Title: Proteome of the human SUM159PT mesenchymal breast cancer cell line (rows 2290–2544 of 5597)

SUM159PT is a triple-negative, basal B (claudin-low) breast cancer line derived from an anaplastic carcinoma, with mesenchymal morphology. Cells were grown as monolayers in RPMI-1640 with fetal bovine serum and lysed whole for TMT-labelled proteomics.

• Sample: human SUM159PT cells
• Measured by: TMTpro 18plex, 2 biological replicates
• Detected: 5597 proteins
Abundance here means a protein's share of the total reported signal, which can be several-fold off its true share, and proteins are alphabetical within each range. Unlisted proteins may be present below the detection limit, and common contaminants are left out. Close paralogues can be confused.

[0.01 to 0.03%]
ABCF3; ABHD10; ACBD5; ACOT13; AFG2B; AK1; AKAP8L; ALDOC; ANAPC5; ANP32A; ARFIP1; ARHGEF40; ARL6IP5; ARMC6; ARPC3; ARPIN.
ASL; ATP6AP1; BCKDHB; BLVRB; BOD1L1; BPHL; BRD3; BUD31; CA2; CALM3; CANT1; CASP7; CC2D1B; CD2BP2; CDC40; CDC73.
CDK6; CDK7; CDYL; CHD1; CLPP; CMPK1; CMTR2; CNPY2; COIL; CPNE8; CRK; CROT; CTBP2; CUTA; CWC22; DAG1.
DDI2; DDX20; DDX49; DDX51; DECR2; DHX38; DIAPH3; DNAAF10; DNAJC7; DSG2; DUT; EFR3A; EHBP1L1; EIF2D; EIF3G; EIF4G3.
EIF4H; ELP2; ESPL1; EXOSC5; FAM114A2; FASTKD2; FKBP3; FNBP4; FOXRED1; FYCO1; GALE; GATB; GCLC; GCLM; GHITM; GID8.
GIPC1; GLUL; GMPPB; GRB2; GRPEL1; GTF2E2; H3C1; HACL1; HDAC2; HDHD5; HINT1; HIP1; HMBS; HMGN2; HMOX2; HNRNPLL.
HOOK3; HPS3; ILKAP; INTS9; IRGQ; ISG15; IST1; ITSN2; KEAP1; L3HYPDH; LARP4B; LIG1; LLGL2; LRRC57; LUZP1; LYAR.
MAP2K2; MAP3K4; MAU2; MBD2; MCTS1; MGME1; MICALL1; MINPP1; MLKL; MORC3; MPHOSPH10; MRPL28; MRPL3; MRPL38; MRPS23; MRPS7.
MTHFD2; MUL1; NACA; NAGLU; NCK1; NCOA5; NDUFS2; NHERF1; NHSL3; NIPSNAP1; NISCH; NLRX1; NMRAL1; NR3C1; NRBP1; NSFL1C.
NT5DC2; NTMT1; NUCKS1; NUDT1; NUDT16L1; NUP210; NUP58; OSBPL9; PACSIN2; PARD3; PBXIP1; PCYT1A; PCYT2; PDCD10; PEPD; PEX1.
PHF6; PIGS; PLA2G4A; PLD3; PMS2; PMVK; POGZ; POLD4; POLR1F; POLRMT; PPIL4; PPP1R10; PPP1R13L; PPP2R1B; PPP2R5D; PPWD1.
PRAF2; PRIM1; PRMT3; PRPSAP1; PRXL2A; PSMD8; PSPC1; PTCD2; PTGFRN; PTPN13; PTPN2; PTRH2; PUDP; PYCR2; QRSL1; RAB1A.
RAB31; RAB5A; RALGAPA1; REPIN1; REXO2; RIOX2; RPF2; RPS15; RPS20; RRAGC; RRP8; RTCA; S100A16; S100A6; SCCPDH; SGPL1.
SLC12A7; SLC25A10; SLC35A4; SLC35B2; SMARCA4; SNCA; SNRPE; SNU13; SNX27; SP100; SPECC1L; SRP19; SRPK1; STAG1; TASOR; TATDN1.
TBC1D10B; TBC1D2B; TBCA; THOC3; THOC5; TMA16; TRAPPC6B; TSN; TTF2; TTK; TXNDC17; TYW1; UBE2H; UPP1; USP28; USP48.
VAV2; VPS16; VPS26A; VPS35L; VTA1; WDR46; WLS; XRCC1; YARS2; YES1; ZC3H13; ZC3HC1; ZFC3H1; ZMYND8; ZZEF1.